Title: Caenorhabditis elegans ubr-5 UBR E3 ubiquitin ligase homolog

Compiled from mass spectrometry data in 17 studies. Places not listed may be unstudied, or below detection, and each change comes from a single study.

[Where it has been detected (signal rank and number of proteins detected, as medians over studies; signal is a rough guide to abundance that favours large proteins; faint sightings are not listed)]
- embryo [#690 of 1900 (1 study)]
- young adult [#1400 of 5200 (2 studies, 740 to 2000)]
- whole animal [#2100 of 5000 (3 studies, 1700 to 2200)]
- whole body [#2200 of 5100 (3 studies, 1600 to 2500)]
- gonad [#1700 of 2700 (1 study)]
- whole organism [#2300 of 4500 (3 studies, 2200 to 3400)]
- larva [#2200 of 3300 (1 study)]

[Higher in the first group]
- whole Caenorhabditis elegans worms | ufd-3 mutant vs wild type | 1.6-fold (n=3)
- insoluble fraction of lysate from non-synchronized hsp-17 deletion Caenorhabditis elegans heated at 37 °C | added Sip1 vs no added chaperone | 1.5-fold (n=4)

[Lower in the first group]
- soluble fraction of lysate from non-synchronized hsp-17 deletion Caenorhabditis elegans heated at 37 °C | added Sip1 vs no added chaperone | 2.6-fold (n=4)
- whole adult C. elegans worms | day 15 vs day 1 of adulthood, wild type | 3.4-fold (n=4)

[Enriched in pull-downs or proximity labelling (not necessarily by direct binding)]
- immunoprecipitates from wild-type Caenorhabditis elegans at day 5 of adulthood | anti-Lys48-linked polyubiquitin IP vs anti-FLAG control IP | quantified only in K48 polyUb IP (n=3)
- mixed-stage Caenorhabditis elegans whole-animal lysates, GS-tag affinity purifications | GS::RPM-1 (wild-type or ligase-dead) pull-down vs GS::GFP pull-down | 9-fold (n=6)
- antiserum co-immunoprecipitations from lysate of mixed-stage Caenorhabditis elegans worms | Sip1 pull-down vs pre-immune serum control, at 37 °C | 4.4-fold (n=3)
- antiserum co-immunoprecipitations from lysate of mixed-stage Caenorhabditis elegans worms | Hsp16.2 pull-down vs pre-immune serum control, at 37 °C | 4.4-fold (n=3)